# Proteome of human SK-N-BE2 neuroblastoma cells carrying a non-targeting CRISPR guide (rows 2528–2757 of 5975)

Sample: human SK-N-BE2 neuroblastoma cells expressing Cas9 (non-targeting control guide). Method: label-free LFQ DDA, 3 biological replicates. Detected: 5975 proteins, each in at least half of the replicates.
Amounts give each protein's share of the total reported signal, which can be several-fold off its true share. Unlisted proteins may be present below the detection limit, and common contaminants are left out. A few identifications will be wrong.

EPN1 (Epsin-1): 43 ppm; DNPEP (Aspartyl aminopeptidase): 43 ppm; ABLIM1 (Actin-binding LIM protein 1): 43 ppm; CCDC59 (Thyroid transcription factor 1-associated protein 26): 43 ppm; DCAF8 (DDB1- and CUL4-associated factor 8): 43 ppm; CHD8 (Chromodomain-helicase-DNA-binding protein 8): 43 ppm; QTRT1 (Queuine tRNA-ribosyltransferase catalytic subunit 1): 43 ppm; ADISSP (Adipose-secreted signaling protein): 43 ppm; TMA16 (Translation machinery-associated protein 16): 43 ppm; PRKAR2A (cAMP-dependent protein kinase type II-alpha regulatory subunit): 43 ppm; ESRRG (Estrogen-related receptor gamma): 43 ppm; CCDC12 (Coiled-coil domain-containing protein 12): 43 ppm; TK1 (Thymidine kinase, cytosolic): 43 ppm; COX7C (Cytochrome c oxidase subunit 7C, mitochondrial): 43 ppm.
DERA (Deoxyribose-phosphate aldolase): 43 ppm; SUGP1 (SURP and G-patch domain-containing protein 1): 43 ppm; SPTLC1 (Serine palmitoyltransferase 1): 43 ppm; KIF23 (Kinesin-like protein KIF23): 43 ppm; SUN1 (SUN domain-containing protein 1): 43 ppm; HM13 (Signal peptide peptidase): 43 ppm; AGL (Glycogen debranching enzyme): 43 ppm; LIMCH1 (LIM and calponin homology domains-containing protein 1): 43 ppm; NELFE (Negative elongation factor E): 42 ppm; SPRY4 (Protein sprouty homolog 4): 42 ppm; WBP2 (WW domain-binding protein 2): 42 ppm; HPF1 (Histone PARylation factor 1): 42 ppm; RBMS1 (RNA binding motif single stranded interacting protein 1): 42 ppm; NME7 (Nucleoside diphosphate kinase homolog 7): 42 ppm.
TMX3 (Protein disulfide-isomerase TMX3): 42 ppm; PSME3IP1 (PSME3-interacting protein): 42 ppm; LARP4B (La-related protein 4B): 42 ppm; STAMBP (STAM-binding protein): 42 ppm; ORC4 (Origin recognition complex subunit 4): 42 ppm; CTDSPL2 (CTD small phosphatase-like protein 2): 42 ppm; FMNL2 (Formin-like protein 2): 42 ppm; SLAIN2 (SLAIN motif-containing protein 2): 42 ppm; DCTN3 (Dynactin subunit 3): 42 ppm; SARM1 (NAD(+) hydrolase SARM1): 42 ppm; HEXA (Beta-hexosaminidase subunit alpha): 42 ppm; CKS1B (Cyclin-dependent kinases regulatory subunit 1): 42 ppm; ATP6V1D (V-type proton ATPase subunit D): 42 ppm; TMED4 (Transmembrane emp24 domain-containing protein 4): 42 ppm.
SYAP1 (Synapse-associated protein 1): 42 ppm; FKBP7 (Peptidyl-prolyl cis-trans isomerase FKBP7): 42 ppm; GNPAT (Dihydroxyacetone phosphate acyltransferase): 42 ppm; H3BN98 (40S ribosomal protein S15a): 42 ppm; SURF4 (Surfeit locus protein 4): 42 ppm; URB1 (Nucleolar pre-ribosomal-associated protein 1): 42 ppm; TMED7 (Transmembrane emp24 domain-containing protein 7): 42 ppm; INTS6 (Integrator complex subunit 6): 42 ppm; TIMELESS (Protein timeless homolog): 42 ppm; ARFGAP2 (ADP-ribosylation factor GTPase-activating protein 2): 42 ppm; MCRIP1 (Mapk-regulated corepressor-interacting protein 1): 42 ppm; PIR (Pirin): 42 ppm; ATP6V1F (V-type proton ATPase subunit F): 42 ppm; HARS2 (Histidine--tRNA ligase, mitochondrial): 42 ppm.
RB1 (Retinoblastoma-associated protein): 42 ppm; REEP5 (Receptor expression-enhancing protein 5): 41 ppm; ME1 (NADP-dependent malic enzyme): 41 ppm; ANLN (Anillin): 41 ppm; CSNK1E (Casein kinase I isoform epsilon): 41 ppm; KAT7 (Histone acetyltransferase KAT7): 41 ppm; RNMT (mRNA cap guanine-N(7) methyltransferase): 41 ppm; BICD2 (Protein bicaudal D homolog 2): 41 ppm; GSK3B (Glycogen synthase kinase-3 beta): 41 ppm; NFIB (Nuclear factor 1 B-type): 41 ppm; STX7 (Syntaxin-7): 41 ppm; RIC8A (Chaperone Ric-8A): 41 ppm; TP53 (Cellular tumor antigen p53): 41 ppm; CPT2 (Carnitine O-palmitoyltransferase 2, mitochondrial): 41 ppm.
SLC39A14 (Metal cation symporter ZIP14): 41 ppm; ZNF787 (Zinc finger protein 787): 41 ppm; NT5DC1 (5'-nucleotidase domain-containing protein 1): 41 ppm; LIN7C (Protein lin-7 homolog C): 41 ppm; DNAJC19 (Mitochondrial import inner membrane translocase subunit TIM14): 41 ppm; AUP1 (Lipid droplet-regulating VLDL assembly factor AUP1): 41 ppm; TRIM27 (Zinc finger protein RFP): 41 ppm; RELA (Transcription factor p65): 41 ppm; RAB4A (Ras-related protein Rab-4A): 41 ppm; POGLUT2 (Protein O-glucosyltransferase 2): 41 ppm; TNPO3 (Transportin-3): 41 ppm; NT5C (5'(3')-deoxyribonucleotidase, cytosolic type): 41 ppm; DCUN1D5 (DCN1-like protein 5): 41 ppm; HEXIM1 (Protein HEXIM1): 41 ppm.
LRWD1 (Leucine-rich repeat and WD repeat-containing protein 1): 41 ppm; BABAM1 (BRISC and BRCA1-A complex member 1): 40 ppm; DDRGK1 (DDRGK domain-containing protein 1): 40 ppm; KDM2A (Lysine-specific demethylase 2A): 40 ppm; TRMT61A (tRNA (adenine(58)-N(1))-methyltransferase catalytic subunit TRMT61A): 40 ppm; HIBADH (3-hydroxyisobutyrate dehydrogenase, mitochondrial): 40 ppm; NFU1 (NFU1 iron-sulfur cluster scaffold homolog, mitochondrial): 40 ppm; PMM2 (Phosphomannomutase 2): 40 ppm; TNPO2 (Transportin-2): 40 ppm; GNL1 (Guanine nucleotide-binding protein-like 1): 40 ppm; ROBO1 (Roundabout homolog 1): 40 ppm; MSTO1 (Protein misato homolog 1): 40 ppm; TRMT5 (tRNA (guanine(37)-N(1))-methyltransferase): 40 ppm; C12orf57 (Protein C10): 40 ppm.
PCYT1A (Choline-phosphate cytidylyltransferase A): 40 ppm; STRN3 (Striatin-3): 40 ppm; TTYH3 (Protein tweety homolog 3): 40 ppm; NEDD8-MDP1 (Magnesium-dependent phosphatase 1): 40 ppm; SFXN3 (Sideroflexin-3): 40 ppm; THNSL1 (Threonine synthase-like 1): 40 ppm; GNG5 (Guanine nucleotide-binding protein G(I)/G(S)/G(O) subunit gamma-5): 40 ppm; TST (Thiosulfate sulfurtransferase): 40 ppm; HDDC2 (5'-deoxynucleotidase HDDC2): 40 ppm; CZIB (CXXC motif containing zinc binding protein): 40 ppm; PALS2 (Protein PALS2): 40 ppm; PURB (Transcriptional regulator protein Pur-beta): 40 ppm; FOXK2 (Forkhead box protein K2): 40 ppm; MAX (Protein max): 40 ppm.
NIBAN2 (Protein Niban 2): 40 ppm; ZNF281 (Zinc finger protein 281): 40 ppm; IPO11 (Importin-11): 40 ppm; POLR3A (DNA-directed RNA polymerase III subunit RPC1): 40 ppm; NBAS (NBAS subunit of NRZ tethering complex): 40 ppm; ACSL1 (Long-chain-fatty-acid--CoA ligase 1): 40 ppm; POGLUT3 (Protein O-glucosyltransferase 3): 40 ppm; JMJD6 (Bifunctional arginine demethylase and lysyl-hydroxylase JMJD6): 40 ppm; ZNF428 (Zinc finger protein 428): 40 ppm; POLE3 (DNA polymerase epsilon subunit 3): 39 ppm; GABPA (GA-binding protein alpha chain): 39 ppm; FMR1 (Fragile X messenger ribonucleoprotein 1): 39 ppm; OSBPL9 (Oxysterol-binding protein-related protein 9): 39 ppm; DUSP3 (Dual specificity protein phosphatase 3): 39 ppm.
PRIM1 (DNA primase small subunit): 39 ppm; RAB1A (Ras-related protein Rab-1A): 39 ppm; GNE (Bifunctional UDP-N-acetylglucosamine 2-epimerase/N-acetylmannosamine kinase): 39 ppm; MSRB2 (Methionine-R-sulfoxide reductase B2, mitochondrial): 39 ppm; SEPTIN8 (Septin-8): 39 ppm; NEK9 (Serine/threonine-protein kinase Nek9): 39 ppm; CIZ1 (Cip1-interacting zinc finger protein): 39 ppm; ARHGAP35 (Rho GTPase-activating protein 35): 39 ppm; DCPS (m7GpppX diphosphatase): 39 ppm; NDUFA7 (NADH dehydrogenase [ubiquinone] 1 alpha subcomplex subunit 7): 39 ppm; SCAF1 (Splicing factor, arginine/serine-rich 19): 39 ppm; TRUB1 (Pseudouridylate synthase TRUB1): 39 ppm; PARD3 (Partitioning defective 3 homolog): 39 ppm; MRPL28 (Large ribosomal subunit protein bL28m): 39 ppm.
KIF2C (Kinesin-like protein KIF2C): 39 ppm; INCENP (Inner centromere protein): 39 ppm; OSGEP (tRNA N6-adenosine threonylcarbamoyltransferase): 39 ppm; TMX4 (Thioredoxin-related transmembrane protein 4): 39 ppm; SMC6 (Structural maintenance of chromosomes protein 6): 39 ppm; LSM7 (U6 snRNA-associated Sm-like protein LSm7): 39 ppm, seen in 2 of 3; CSRP2 (Cysteine and glycine-rich protein 2): 39 ppm; NBN (Nibrin): 39 ppm; PON2 (Serum paraoxonase/arylesterase 2): 39 ppm; ADPGK (ADP-dependent glucokinase): 39 ppm; SLU7 (Pre-mRNA-splicing factor SLU7): 39 ppm; NUP58 (Nucleoporin p58/p45): 39 ppm; TBX2 (T-box transcription factor TBX2): 39 ppm; SIK3 (Serine/threonine-protein kinase SIK3): 39 ppm.
NMD3 (60S ribosomal export protein NMD3): 38 ppm; LDAH (Lipid droplet-associated hydrolase): 38 ppm; P3H3 (Prolyl 3-hydroxylase 3): 38 ppm; UBR7 (Putative E3 ubiquitin-protein ligase UBR7): 38 ppm; EXOSC5 (Exosome complex component RRP46): 38 ppm; MLH1 (DNA mismatch repair protein Mlh1): 38 ppm; RRP8 (Ribosomal RNA-processing protein 8): 38 ppm; TXN2 (Thioredoxin, mitochondrial): 38 ppm; MTPAP (Poly(A) RNA polymerase, mitochondrial): 38 ppm; POLR2L (DNA-directed RNA polymerases I, II, and III subunit RPABC5): 38 ppm; RHOG (Rho-related GTP-binding protein RhoG): 38 ppm; TMF1 (TATA element modulatory factor): 38 ppm; PDGFRB (Platelet-derived growth factor receptor beta): 38 ppm; PIGK (GPI-anchor transamidase): 38 ppm.
LPCAT1 (Lysophosphatidylcholine acyltransferase 1): 38 ppm; CSRP1 (Cysteine and glycine-rich protein 1): 38 ppm; VWA8 (von Willebrand factor A domain-containing protein 8): 38 ppm; CDC42BPA (Serine/threonine-protein kinase MRCK alpha): 38 ppm; GTPBP10 (GTP-binding protein 10): 38 ppm; CYB5R1 (NADH-cytochrome b5 reductase 1): 37 ppm; SLC38A2 (Sodium-coupled neutral amino acid symporter 2): 37 ppm; CBX2 (Chromobox protein homolog 2): 37 ppm; PPP1R18 (Phostensin): 37 ppm; GCLC (Glutamate--cysteine ligase catalytic subunit): 37 ppm; CHMP2A (Charged multivesicular body protein 2a): 37 ppm; UBE2Z (Ubiquitin-conjugating enzyme E2 Z): 37 ppm; LAMTOR2 (Ragulator complex protein LAMTOR2): 37 ppm; CLASP2 (CLIP-associating protein 2): 37 ppm.
CD276 (CD276 antigen): 37 ppm; DHRS7 (Dehydrogenase/reductase SDR family member 7): 37 ppm; SRP19 (Signal recognition particle 19 kDa protein): 37 ppm; FASTKD2 (FAST kinase domain-containing protein 2, mitochondrial): 37 ppm; GEMIN4 (Gem-associated protein 4): 37 ppm; IGFBP2 (Insulin-like growth factor-binding protein 2): 37 ppm; CWF19L1 (CWF19-like protein 1): 37 ppm; KLHL13/KLHL9 (Kelch-like protein 13): 37 ppm; MRPS16 (Small ribosomal subunit protein bS16m): 37 ppm; CDC16 (Cell division cycle protein 16 homolog): 37 ppm; DNAJC10 (DnaJ homolog subfamily C member 10): 37 ppm; WDR11 (WD repeat-containing protein 11): 37 ppm; SBNO1 (Protein strawberry notch homolog 1): 37 ppm; QRSL1 (Glutamyl-tRNA(Gln) amidotransferase subunit A, mitochondrial): 37 ppm.
MCM3AP (Germinal-center associated nuclear protein): 37 ppm; INIP (SOSS complex subunit C): 37 ppm; FN3KRP (Ketosamine-3-kinase): 37 ppm; USP11 (Ubiquitin carboxyl-terminal hydrolase 11): 37 ppm; LEMD3 (Inner nuclear membrane protein Man1): 37 ppm; ALG5 (Dolichyl-phosphate beta-glucosyltransferase): 37 ppm; ATM (Serine-protein kinase ATM): 37 ppm; GATA3 (Trans-acting T-cell-specific transcription factor GATA-3): 37 ppm; CNOT3 (CCR4-NOT transcription complex subunit 3): 36 ppm; TUBB4A (Tubulin beta-4A chain): 36 ppm; APLP2 (Amyloid beta precursor like protein 2): 36 ppm; CHMP7 (Charged multivesicular body protein 7): 36 ppm; PHF14 (PHD finger protein 14): 36 ppm; PTPN12 (Tyrosine-protein phosphatase non-receptor type 12): 36 ppm.
AKAP9 (A-kinase anchor protein 9): 36 ppm; PKN2 (Serine/threonine-protein kinase N2): 36 ppm; SZRD1 (SUZ RNA-binding domain-containing): 36 ppm; CCNK (Cyclin-K): 36 ppm; RBM42 (RNA-binding protein 42): 36 ppm; NABP2 (SOSS complex subunit B1): 36 ppm; LSM12 (Protein LSM12): 36 ppm; STK39 (STE20/SPS1-related proline-alanine-rich protein kinase): 36 ppm; MAZ (Myc-associated zinc finger protein): 36 ppm; IPO8 (Importin-8): 36 ppm; PSMG1 (Proteasome assembly chaperone 1): 36 ppm; POLD2 (DNA polymerase delta subunit 2): 36 ppm; INTS9 (Integrator complex subunit 9): 36 ppm; RDH14 (Retinol dehydrogenase 14): 36 ppm.
MED14 (Mediator of RNA polymerase II transcription subunit 14): 36 ppm; PITPNA (Phosphatidylinositol transfer protein alpha isoform): 36 ppm; HEXB (Beta-hexosaminidase subunit beta): 36 ppm; DDX51 (ATP-dependent RNA helicase DDX51): 36 ppm; FADS1 (Acyl-CoA (8-3)-desaturase): 36 ppm; KLC2 (Kinesin light chain 2): 36 ppm.